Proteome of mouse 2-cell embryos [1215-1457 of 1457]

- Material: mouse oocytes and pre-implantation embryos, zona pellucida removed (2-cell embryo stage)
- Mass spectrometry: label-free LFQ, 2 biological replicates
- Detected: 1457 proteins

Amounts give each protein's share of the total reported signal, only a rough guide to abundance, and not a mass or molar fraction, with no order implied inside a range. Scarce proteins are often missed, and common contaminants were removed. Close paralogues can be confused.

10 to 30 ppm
Atp2b1/Atp2b4 (Plasma membrane calcium-transporting ATPase 1); Baiap2l1 (BAR/IMD domain-containing adapter protein 2-like 1); Blmh (Bleomycin hydrolase); Bzw1 (eIF5-mimic protein 2); Dnpep (Aspartyl aminopeptidase); Eftud2 (116 kDa U5 small nuclear ribonucleoprotein component); Eif3e (Eukaryotic translation initiation factor 3 subunit E); Eif3f (Eukaryotic translation initiation factor 3 subunit F); Eif4b (Eukaryotic translation initiation factor 4B); Gfer (FAD-linked sulfhydryl oxidase ALR); Gstk1 (Glutathione S-transferase kappa 1); Lmnb1 (Lamin-B1); Mcm7 (DNA replication licensing factor MCM7); Ndufs2 (NADH dehydrogenase [ubiquinone] iron-sulfur protein 2, mitochondrial).
Nup107 (Nuclear pore complex protein Nup107); Nup160 (Nuclear pore complex protein Nup160); Nup62 (Nuclear pore glycoprotein p62); Oog3 (Oogenesin-3); Pik3c3 (Phosphatidylinositol 3-kinase catalytic subunit type 3); Prkag1 (5'-AMP-activated protein kinase subunit gamma-1); Rab32 (Ras-related protein Rab-32); Scamp1 (Secretory carrier-associated membrane protein 1); Slc12a7 (Solute carrier family 12 member 7); Smc4 (Structural maintenance of chromosomes protein 4); Spcs3 (Signal peptidase complex subunit 3); Tax1bp1 (Tax1-binding protein 1 homolog); Uqcc1 (Ubiquinol-cytochrome c reductase complex assembly factor 1); Wdr11 (WD repeat-containing protein 11).
Wdr20 (WD repeat-containing protein 20); Zfp57 (Zinc finger protein 57).

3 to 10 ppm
Acad10 (Acyl-CoA dehydrogenase family member 10); Acot9/Acot10 (Acyl-coenzyme A thioesterase 9, mitochondrial); Agpat2 (1-acyl-sn-glycerol-3-phosphate acyltransferase beta); Ahcyl1 (S-adenosylhomocysteine hydrolase-like protein 1); Aldh3a2 (Aldehyde dehydrogenase family 3 member A2); Ap2a1 (AP-2 complex subunit alpha-1); Apool (MICOS complex subunit Mic27); Atad3a (ATPase family AAA domain-containing protein 3A); Atg12 (Ubiquitin-like protein ATG12); Atp6v0a2 (V-type proton ATPase 116 kDa subunit a 2); Aurka (Aurora kinase A); Becn1 (Beclin-1); Cacybp (Calcyclin-binding protein).
Camsap3 (Calmodulin-regulated spectrin-associated protein 3); Capns1 (Calpain small subunit 1); Cars1 (Cysteine--tRNA ligase, cytoplasmic); Ccnb1 (G2/mitotic-specific cyclin-B1); Cd2ap (CD2-associated protein); Cep55 (Centrosomal protein of 55 kDa); Chmp2a (Charged multivesicular body protein 2a); Chmp4b (Charged multivesicular body protein 4b); Ciapin1 (Anamorsin); Coa7 (Cytochrome c oxidase assembly factor 7); Cpne3 (Copine-3); Csad (Cysteine sulfinic acid decarboxylase); Csnk1a1 (Casein kinase I isoform alpha).
Cul3 (Cullin-3); Cyfip1 (Cytoplasmic FMR1-interacting protein 1); Dars1 (Aspartate--tRNA ligase, cytoplasmic); Depdc7 (DEP domain-containing protein 7); Dera (Deoxyribose-phosphate aldolase); Dhodh (Dihydroorotate dehydrogenase (quinone), mitochondrial); Dnajc11 (DnaJ homolog subfamily C member 11); Dnm2 (Dynamin-2); Dop1b (Protein DOP1B); Dpcd (Protein DPCD); Drg1 (Developmentally-regulated GTP-binding protein 1); Echdc3 (Enoyl-CoA hydratase domain-containing protein 3, mitochondrial); Efl1 (Elongation factor-like GTPase 1).
Eif2ak4 (eIF-2-alpha kinase GCN2); Eif3h (Eukaryotic translation initiation factor 3 subunit H); Eif4a2 (Eukaryotic initiation factor 4A-II); Eps15l1 (Epidermal growth factor receptor substrate 15-like 1); Ezh2 (Histone-lysine N-methyltransferase EZH2); Fam114a2 (Protein FAM114A2); Fbxo7 (F-box only protein 7); Fdps (Farnesyl pyrophosphate synthase); Fkbp8 (Peptidyl-prolyl cis-trans isomerase FKBP8); Flna (Filamin-A); Fnta (Protein farnesyltransferase/geranylgeranyltransferase type-1 subunit alpha); Fubp1 (Far upstream element-binding protein 1); Fyco1 (FYVE and coiled-coil domain-containing protein 1).
Gale (UDP-glucose 4-epimerase); Gcn1 (Stalled ribosome sensor GCN1); Get4 (Golgi to ER traffic protein 4 homolog); Gnas (Guanine nucleotide-binding protein G(s) subunit alpha isoforms short); Gnpat (Dihydroxyacetone phosphate acyltransferase); Golga2 (Golgin subfamily A member 2); Golga5 (Golgin subfamily A member 5); Gstz1 (Maleylacetoacetate isomerase); Hagh (Hydroxyacylglutathione hydrolase, mitochondrial); Hdhd2 (Haloacid dehalogenase-like hydrolase domain-containing protein 2); Hectd3 (E3 ubiquitin-protein ligase HECTD3); Hint2 (Adenosine 5'-monophosphoramidase HINT2); Hint3 (Adenosine 5'-monophosphoramidase HINT3).
Hmbs (Porphobilinogen deaminase); Hsd17b7 (3-keto-steroid reductase/17-beta-hydroxysteroid dehydrogenase 7); Hsdl1 (Inactive hydroxysteroid dehydrogenase-like protein 1); Hspbp1 (Hsp70-binding protein 1); Idi1 (Isopentenyl-diphosphate Delta-isomerase 1); Impa1 (Inositol monophosphatase 1); Ipcef1 (Interactor protein for cytohesin exchange factors 1); Iqgap2 (Ras GTPase-activating-like protein IQGAP2); Ireb2 (Iron-responsive element-binding protein 2); Iscu (Iron-sulfur cluster assembly enzyme ISCU); Kif2a (Kinesin-like protein KIF2A); Lancl2 (LanC-like protein 2); Ldhd (Probable D-lactate dehydrogenase, mitochondrial).
Lgalsl (Galectin-related protein); Lrrc40 (Leucine-rich repeat-containing protein 40); Lztfl1 (Leucine zipper transcription factor-like protein 1); Map2k2 (Dual specificity mitogen-activated protein kinase kinase 2); Mapk8 (Mitogen-activated protein kinase 8); Mcat (Malonyl-CoA-acyl carrier protein transacylase, mitochondrial); Mcee (Methylmalonyl-CoA epimerase, mitochondrial); Mdm4 (Protein Mdm4); Me1 (NADP-dependent malic enzyme); Mfn1 (Mitofusin-1); Mia2 (Melanoma inhibitory activity protein 2); Mindy3 (Ubiquitin carboxyl-terminal hydrolase MINDY-3); Mlycd (Malonyl-CoA decarboxylase, mitochondrial).
Mtmr7 (Phosphatidylinositol-3-phosphate phosphatase MTMR7); Mtmr9 (Myotubularin-related protein 9); Mtus1 (Microtubule-associated tumor suppressor 1 homolog); Myo1c (Unconventional myosin-Ic); Naa25 (N-alpha-acetyltransferase 25, NatB auxiliary subunit); Nae1 (NEDD8-activating enzyme E1 regulatory subunit); Naprt (Nicotinate phosphoribosyltransferase); Ndufa11 (NADH dehydrogenase [ubiquinone] 1 alpha subcomplex subunit 11); Ndufa9 (NADH dehydrogenase [ubiquinone] 1 alpha subcomplex subunit 9, mitochondrial); Nopchap1 (NOP protein chaperone 1); Npc1 (NPC intracellular cholesterol transporter 1); Ntmt1 (N-terminal Xaa-Pro-Lys N-methyltransferase 1); Nub1 (NEDD8 ultimate buster 1).
Nudt14 (Uridine diphosphate glucose pyrophosphatase NUDT14); Nup214 (Nuclear pore complex protein Nup214); Odf1 (Outer dense fiber protein 1); Ogt (UDP-N-acetylglucosamine--peptide N-acetylglucosaminyltransferase 110 kDa subunit); Os9 (Protein OS-9); Otub2 (Ubiquitin thioesterase OTUB2); Oxsr1 (Serine/threonine-protein kinase OSR1); Pan2 (PAN2-PAN3 deadenylation complex catalytic subunit Pan2); Parp4 (Protein mono-ADP-ribosyltransferase PARP4); Pcid2 (PCI domain-containing protein 2); Pde3a (cGMP-inhibited 3',5'-cyclic phosphodiesterase 3A); Pex13 (Peroxisomal membrane protein PEX13); Pex6 (Peroxisomal ATPase PEX6).
Pigt (GPI-anchor transamidase component PIGT); Plxnb2 (Plexin-B2); Ppp2r2a (Serine/threonine-protein phosphatase 2A 55 kDa regulatory subunit B alpha isoform); Preb (Guanine nucleotide-exchange factor SEC12); Prkaca (cAMP-dependent protein kinase catalytic subunit alpha); Prkar2a (cAMP-dependent protein kinase type II-alpha regulatory subunit); Prmt1 (Protein arginine N-methyltransferase 1); Prpf8 (Pre-mRNA-processing-splicing factor 8); Psme3ip1 (PSME3-interacting protein); Psme4 (Proteasome activator complex subunit 4); Psmg1 (Proteasome assembly chaperone 1); Ptbp1 (Polypyrimidine tract-binding protein 1); Ptges2 (Prostaglandin E synthase 2).
Ptpn18 (Tyrosine-protein phosphatase non-receptor type 18); Rab27a (Ras-related protein Rab-27A); Rab35 (Ras-related protein Rab-35); Rasa2 (Ras GTPase-activating protein 2); Rbbp5 (Retinoblastoma-binding protein 5); Reep2 (Receptor expression-enhancing protein 2); Rictor (Rapamycin-insensitive companion of mTOR); Rnf14 (E3 ubiquitin-protein ligase RNF14); Rnh1 (Ribonuclease inhibitor); Rock1 (Rho-associated protein kinase 1); Rpl7 (Large ribosomal subunit protein uL30); Rtn4 (Reticulon-4); Samhd1 (Deoxynucleoside triphosphate triphosphohydrolase SAMHD1).
Sec22a (Vesicle-trafficking protein SEC22a); Senp8 (Sentrin-specific protease 8); Sf3b3 (Splicing factor 3B subunit 3); Sh3glb2 (Endophilin-B2); Sirt2 (NAD-dependent protein deacetylase sirtuin-2); Slc11a2 (Natural resistance-associated macrophage protein 2); Sorbs1 (Sorbin and SH3 domain-containing protein 1); Spast (Spastin); Spry4 (Protein sprouty homolog 4); Ssb (Lupus La protein homolog); Ssbp1 (Single-stranded DNA-binding protein, mitochondrial); Syap1 (Synapse-associated protein 1); Tbcb (Tubulin-folding cofactor B).
Tbcc (Tubulin-specific chaperone C); Tfrc (Transferrin receptor protein 1); Them4 (Acyl-coenzyme A thioesterase THEM4); Tiparp (Protein mono-ADP-ribosyltransferase TIPARP); Tmed2 (Transmembrane emp24 domain-containing protein 2); Tmem11 (Transmembrane protein 11, mitochondrial); Tmem126a (Transmembrane protein 126A); Tmem168 (Transmembrane protein 168); Tollip (Toll-interacting protein); Tpr (Nucleoprotein TPR); Trappc6b (Trafficking protein particle complex subunit 6B); Trnt1 (CCA tRNA nucleotidyltransferase 1, mitochondrial); Tsnax (Translin-associated protein X).
Twf2 (Twinfilin-2); U2af1/U2af1l4 (Splicing factor U2AF 35 kDa subunit); Uba3 (NEDD8-activating enzyme E1 catalytic subunit); Ubr3 (E3 ubiquitin-protein ligase UBR3); Uchl5 (Ubiquitin carboxyl-terminal hydrolase isozyme L5); Vamp4 (Vesicle-associated membrane protein 4); Vars1 (Valine--tRNA ligase); Vcpkmt (Protein N-lysine methyltransferase METTL21D); Vipas39 (Spermatogenesis-defective protein 39 homolog); Wdr47 (WD repeat-containing protein 47); Wipi2 (WD repeat domain phosphoinositide-interacting protein 2); Xpo5 (Exportin-5); Yap1 (Transcriptional coactivator YAP1).
Zfpl1 (Zinc finger protein-like 1); Znf207 (BUB3-interacting and GLEBS motif-containing protein ZNF207).

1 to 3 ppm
Adss1 (Adenylosuccinate synthetase isozyme 1); Afap1l2 (Actin filament-associated protein 1-like 2); Ahcyl2 (Putative adenosylhomocysteinase 3); Anxa5 (Annexin A5); Fadd (FAS-associated death domain protein); Gtf2a1 (Transcription initiation factor IIA subunit 1); Itpr1 (Inositol 1,4,5-trisphosphate-gated calcium channel ITPR1); Kcmf1 (E3 ubiquitin-protein ligase KCMF1); Kpna4 (Importin subunit alpha-3); Mark2 (Serine/threonine-protein kinase MARK2); Myo10 (Unconventional myosin-X); Ntpcr (Cancer-related nucleoside-triphosphatase homolog); Pdk3 ([Pyruvate dehydrogenase (acetyl-transferring)] kinase isozyme 3, mitochondrial); Plek (Pleckstrin); Psmb7 (Proteasome subunit beta type-7); Rab23 (Ras-related protein Rab-23); Ranbp9 (Ran-binding protein 9); Rsu1 (Ras suppressor protein 1); Stx18 (Syntaxin-18).
Tet3 (Methylcytosine dioxygenase TET3); Tmod3 (Tropomodulin-3); Wdr37 (WD repeat-containing protein 37); Wee2 (Wee1-like protein kinase 2).

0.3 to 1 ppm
Abcb9 (ABC-type oligopeptide transporter ABCB9); Apip (Methylthioribulose-1-phosphate dehydratase); Cdc37l1 (Hsp90 co-chaperone Cdc37-like 1); Cpsf6 (Cleavage and polyadenylation specificity factor subunit 6); Entpd5 (Ectonucleoside triphosphate diphosphohydrolase 5); Nudt16 (U8 snoRNA-decapping enzyme).